**Acot11, Acyl-coenzyme A thioesterase 11, Mus musculus**

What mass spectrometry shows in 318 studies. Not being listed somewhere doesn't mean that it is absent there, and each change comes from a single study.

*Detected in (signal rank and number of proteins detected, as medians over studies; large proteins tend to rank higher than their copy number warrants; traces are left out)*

brown adipose tissue; rank 390 of 4300 (11 studies, middle half 320 to 550)
adipose tissue; rank 750 of 6500 (1 study)
thalamus; rank 1100 of 8800 (1 study)
bone marrow inflammatory monocytes; rank 1200 of 6700 (1 study)
colon epithelial cells; rank 1400 of 6800 (3 studies, 690 to 2700)
forebrain; rank 1500 of 7600 (1 study)
nucleus pulposus; rank 1100 of 4300 (1 study)
kidney tubules; rank 1400 of 6100 (2 studies, 1300 to 1400)
thoracic aorta; rank 1600 of 7900 (1 study)
hypothalamus; rank 1500 of 6200 (6 studies, 1000 to 2100)
γδT17 cells; rank 1500 of 6100 (1 study)
ventral tegmental area; rank 1200 of 3200 (1 study)
midbrain; rank 1500 of 5100 (1 study)
jejunum; rank 1800 of 7600 (2 studies, 1700 to 2000)
small intestine; rank 1600 of 6000 (2 studies, 820 to 2400)
gastric epithelial cells; rank 1400 of 4400 (1 study)
aorta; rank 1500 of 4400 (3 studies, 980 to 2000)
cortical astrocytes; rank 1800 of 6500 (1 study)
cerebellum; rank 1400 of 3600 (11 studies, middle half 910 to 1500)
nucleus accumbens; rank 1700 of 5400 (1 study)
pancreas; rank 2000 of 7400 (2 studies, 1500 to 2500)
brain; rank 1600 of 5000 (38 studies, middle half 1400 to 2100)
suprachiasmatic nucleus; rank 910 of 1500 (1 study)
cerebral cortex; rank 1800 of 5600 (12 studies, middle half 1600 to 2200)
colon (Mus musculus with Citrobacter rodentium); rank 1700 of 4700 (1 study)
intestinal epithelial cells; rank 2100 of 7300 (1 study)
dentate gyrus; rank 1700 of 4700 (1 study)
colon epithelium (Mus musculus with Citrobacter rodentium); rank 2000 of 6300 (1 study)
pancreatic islets; rank 2200 of 7200 (4 studies, 1400 to 2700)
astrocytes; rank 2100 of 6800 (2 studies, 1300 to 3000)
prefrontal cortex; rank 2000 of 5600 (4 studies, 1500 to 2500)
striatum; rank 2000 of 5700 (7 studies, 1700 to 2900)
distal colon; rank 2000 of 6000 (1 study)
hippocampal neurons; rank 2300 of 7300 (2 studies, 1800 to 2800)
corpus callosum; rank 1900 of 5100 (2 studies, 1300 to 2600)
hippocampus; rank 1800 of 4500 (36 studies, middle half 1500 to 2200)
cortico-hippocampal neurons; rank 1700 of 3800 (1 study)
proximal colon; rank 2100 of 5900 (1 study)
fetal liver HSPCs; rank 1700 of 3800 (1 study)
spinal cord; rank 1600 of 3300 (5 studies, 570 to 2200)
large intestine; rank 2500 of 7300 (1 study)
cardiac outflow tract; rank 2300 of 6200 (1 study)
retina; rank 2000 of 4600 (8 studies, middle half 1700 to 2100)
ileum; rank 2300 of 6100 (1 study)
aortic root; rank 1500 of 2400 (1 study)
stomach; rank 2600 of 7700 (3 studies, 2000 to 5000)
intestine; rank 2600 of 7600 (3 studies, 1400 to 5000)
Paneth cells (Mus musculus with Salmonella enterica); rank 2100 of 4600 (1 study)
cardiomyocytes; rank 2400 of 5800 (2 studies, 1700 to 3000)
neural retina; rank 2500 of 6200 (2 studies, 1500 to 3400)
cortex; rank 2000 of 4200 (3 studies, 1100 to 4300)
mast cells; rank 2500 of 6600 (1 study)
olfactory bulb; rank 1900 of 3600 (3 studies, 1000 to 2400)
kidney; rank 2300 of 5200 (20 studies, middle half 1900 to 2800)
heart left ventricle; rank 2300 of 5000 (3 studies, 2200 to 2600)
Paneth cells; rank 2200 of 4600 (1 study)
mixed forebrain culture; rank 1900 of 3300 (1 study)
colon; rank 2100 of 3900 (9 studies, middle half 1700 to 2300)
right atrium; rank 2600 of 5500 (2 studies, 2400 to 2700)
submandibular gland; rank 2200 of 3900 (1 study)
epididymal white adipose tissue; rank 2500 of 4800 (1 study)
induced regulatory T cells; rank 2200 of 3800 (1 study)
right ventricle; rank 2500 of 4900 (3 studies, 2100 to 3000)
frontal cortex; rank 2700 of 5400 (2 studies, 2500 to 3000)
cecum; rank 2400 of 4200 (1 study)
left atrium; rank 2700 of 5300 (2 studies, 2600 to 2900)
Th2 cells; rank 3200 of 7100 (1 study)
neural stem cells; rank 2400 of 4000 (1 study)
left ventricle; rank 2700 of 4900 (4 studies, 2100 to 3100)
lung; rank 3200 of 6800 (8 studies, middle half 2800 to 3400)
brain endothelial cells; rank 2900 of 5500 (3 studies, 2300 to 3000)
hippocampal CA pyramidal cell layer; rank 2400 of 3800 (1 study)
Ba/F3 cells; rank 2800 of 4900 (1 study)
sciatic nerve; rank 3300 of 7000 (3 studies, 3200 to 3700)
bone marrow-derived macrophages; rank 3200 of 6300 (5 studies, 2700 to 3900)
dorsal root ganglion; rank 3500 of 7900 (3 studies, 3300 to 3500)
sublingual gland; rank 2500 of 3900 (1 study)
liver; rank 3100 of 6100 (32 studies, middle half 2700 to 3600)
soleus muscle; rank 2800 of 5000 (3 studies, 2400 to 3000)
heart; rank 2800 of 4800 (11 studies, middle half 2300 to 3000)
circle of Willis; rank 2600 of 4000 (1 study)
cytotoxic T cells; rank 3400 of 6700 (4 studies, 3100 to 3700)
calvarial osteoblasts; rank 2900 of 4800 (1 study)
glomeruli; rank 4200 of 9700 (1 study)
cortical GFP-negative cells; rank 2900 of 4700 (1 study)
microglia; rank 4000 of 8300 (2 studies)
spinal cord macrophages; rank 4100 of 8400 (1 study)
AML cells; rank 3400 of 5600 (1 study)
femur; rank 3600 of 6200 (1 study)
macrophages; rank 3400 of 5500 (2 studies, 3300 to 3500)
spermatogonia; rank 3100 of 4600 (1 study)
MIN6 cells; rank 4400 of 8300 (1 study)
blood myeloid cells; rank 3700 of 6000 (1 study)
spleen; rank 4500 of 8500 (2 studies, 4100 to 4800)
hepatocytes; rank 4300 of 7700 (2 studies, 4100 to 4500)
T cells; rank 4200 of 7400 (1 study)
hippocampal graft (Homo sapiens with Mus musculus); rank 4400 of 7600 (1 study)
diaphragm; rank 4100 of 6100 (1 study)
NSC-34 cells; rank 4200 of 6300 (1 study)
glomerulus; rank 4600 of 7200 (2 studies, 3300 to 5800)
gonadal white adipocytes; rank 4700 of 7600 (1 study)
liver sinusoidal endothelial cells; rank 4400 of 6500 (1 study)
cortical neurons; rank 4600 of 6900 (1 study)
blood progenitor cells; rank 5000 of 8300 (1 study)
kidney glomerulus; rank 5500 of 8800 (1 study)
hepatoma cells; rank 5700 of 8600 (1 study)

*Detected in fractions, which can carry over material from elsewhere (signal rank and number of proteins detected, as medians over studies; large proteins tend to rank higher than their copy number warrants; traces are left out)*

brown adipose tissue, mitochondria; rank 250 of 1200 (5 studies, 140 to 720)
inferior colliculus, synaptosome-enriched P2 fraction; rank 870 of 4700 (1 study)
spinal cord, insoluble fraction; rank 860 of 3800 (1 study)
brain, membranes; rank 1000 of 4600 (1 study)
brain, synaptic vesicles; rank 860 of 3100 (1 study)
heart left ventricle, soluble fraction; rank 1100 of 3800 (1 study)
hippocampus, cytosol; rank 1700 of 7800 (1 study)
cerebral cortex, synaptosomes; rank 1600 of 6400 (2 studies, 1300 to 1900)
hippocampus, synaptosomes; rank 1600 of 6400 (2 studies, 1200 to 2000)
striatum, synaptosomes; rank 1900 of 7800 (1 study)
bone marrow, cytoplasm; rank 2000 of 7300 (1 study)
cerebral cortex, cytosol; rank 2100 of 8200 (1 study)
cerebral cortex, synaptoneurosomes; rank 2500 of 8600 (1 study)

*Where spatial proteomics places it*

cytoplasm; liver

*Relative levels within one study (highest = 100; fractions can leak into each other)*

brain 100, kidney 51, liver 37
microglia 100, cultured microglia 31
brain 100, kidney 76, liver 44
brain 100, large intestine 66, small intestine 59, stomach 57, down to bone marrow 19
dorsal spinal cord 100, sciatic nerve 18, dorsal root ganglion 18
cerebellum 100, tectum 65, septum 47, striatum 42, down to frontal cortex 34

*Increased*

splenic CD23+ B cells from mice, purified and stimulated in vitro | TLR9 ligand added vs none, in wild-type B cells stimulated with anti-IgM and anti-CD40 | 1.4x (n=4)
mouse Ba/F3 cells expressing FLT3-ITD with the insertion in the juxtamembrane domain | quizartinib (24 h) vs untreated | 1.7x (n=4)
mouse Ba/F3 cells expressing FLT3-ITD with the insertion in the tyrosine kinase domain | quizartinib (24 h) vs untreated | 1.7x (n=4)
brain of C57BL/6J mice | 4 weeks vs 1 week of age | 10x (n=9)
crude mitochondrial fraction from brown adipose tissue of adult mice | cold (6 °C) for 7 days vs thermoneutrality (30 °C) | 13x (n=3)
mouse CD8 T cells activated and expanded in culture for 8 days | Dot1l knockout vs wild type | 1.5x (n=4)
medium conditioned for 24 h by gonadal white adipose tissue adipocytes from high-fat-diet-fed mice | medium from Atg7 knockout adipocytes vs medium from wild type adipocytes, both on high-fat diet | 2x (n=4)
heart tissue of mice | heterozygous Chchd10 mutant knock-in vs wild type | 1.4x (n=4)
mini-gut organoids grown from mouse Lgr5+ intestinal stem cells in Matrigel | differentiated enterocyte-like state (Wnt inhibition with IWP-2) vs crypt-like state (Wnt stimulation with CHIR99021) | 5x (n=3)
mini-gut organoids grown in Matrigel from mouse Lgr5+ intestinal stem cells | differentiated (Wnt inhibition, IWP-2) vs crypt-like (Wnt stimulation, CHIR99021) | 4.6x (n=3)
kidney of C57BL/6J mice | 4 weeks vs 1 week of age | 5.3x (n=10)
liver of male C57BL/6J mice | cold (5 °C) vs thermoneutral (30 °C), 3 weeks | 1.9x (n=8)
quiescent primary lung fibroblasts from mice, grown to confluence in culture | 32 °C vs 37 °C, both in 350 mOsm/l medium | 1.3x (n=2)
cultured primary mouse mast cells | IgE, IL-4 and IL-33 vs untreated | 1.6x (n=4)
CD11b-positive microglia isolated from cerebrum of mice | APP NL-G-F knock-in vs wild type, 12 months old | 5.1x (n=3)
pancreatic islets of female mice | beta-cell Vps41 knockout vs floxed control | 1.8x (n=3)
splenic B cells from adult C57BL/6J mice | fluvastatin pre-treatment vs none, both LPS + IL-4 in normal medium | 6.2x (n=4)
subcutaneous white adipose tissue of male C57BL/6J mice | cold (5 °C) vs thermoneutral (30 °C), 3 weeks | 38x (n=5)
white adipose tissue of mice | 5% protein vs 20% protein diet, both high-carbohydrate, wild type | 22x (n=4)

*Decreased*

CD19+ B cells sorted from lymph nodes of adult C57BL/6 mice | LPS and IL-4 (24 h) vs naive | 3.1x (n=3)
B cells purified from lymph nodes of adult C57BL/6 mice | anti-CD40 + IL-4 (40 h) vs naive | 2.7x (n=3)
B cells purified from lymph nodes of adult C57BL/6 mice | anti-IgM + anti-CD40 + IL-4 (40 h) vs naive | 2.8x (n=3)
B cells purified from lymph nodes of adult C57BL/6 mice | anti-IgM + IL-4 (40 h) vs naive | 3.1x (n=3)
interscapular brown adipose tissue of mice | high-fat diet vs normal chow diet | 1.9x (n=4)
brown adipose tissue of mice | Emc3 knockout vs floxed control | 1.5x (n=3)
EpCAM+ colonic epithelial cells sorted from distal colon of C57BL/6 mice | wild-type C. rodentium-attached cells (6 dpi) vs uninfected | 1.6x (n=3)
EpCAM+ colonic epithelial cells sorted from distal colon of C57BL/6 mice | CRM12 C. rodentium-attached cells (6 dpi) vs uninfected | 1.6x (n=3)
livers of adult female mice after 24 h fasting | hepatocyte Tsc1 knockout with RagA GTP vs wild type | 1.4x (n=4)
cytoplasmic fraction of livers from 3-month-old C57BL/6 mice | hepatocyte-specific Atg7 knockout vs control | 4.1x
pancreas of mice | cerulein-induced acute pancreatitis vs sham | 1.5x (n=6)
superior mesenteric artery of 14-week-old mice | smooth muscle-specific LRP1 knockout vs wild type | 1.8x (n=4)

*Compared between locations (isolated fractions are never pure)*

Mus musculus | isolated brain endothelial cells vs full brain tissue | 3.1x lower (n=4)
Mus musculus synaptic membranes | cerebellum vs hippocampus, males | 2x higher (n=4)
Mus musculus | cerebellum vs frontal cortex | 2.6x higher (n=8)
Mus musculus | dorsal spinal cord vs dorsal root ganglia | 5.4x higher (n=6)
Mus musculus | kidney vs brain | 2x lower (n=2)
Mus musculus | kidney vs brain | 1.3x lower (n=2)
Mus musculus nuclear extract | kidney vs liver, ZT4 | 2.9x higher (n=3)
heart tissue of mice | left atrium vs left ventricle | 1.6x lower (n=3)
Mus musculus | Lgr5-high cells vs Lgr5-low cells | 2.2x lower (n=12)
Mus musculus | liver vs brain | 2.7x lower (n=2)
Mus musculus | liver vs brain | 2.3x lower (n=2)
Mus musculus | pDC vs cDC1 | 4.8x higher (n=4)
heart tissue of mice | right atrium vs right ventricle | 1.6x lower (n=3)

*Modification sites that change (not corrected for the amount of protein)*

S27 phosphorylation (Q8VHQ9): mouse Ba/F3 pro-B cells expressing JAK2 | EPO vs untreated, wild-type JAK2 | 2.8x higher (n=4)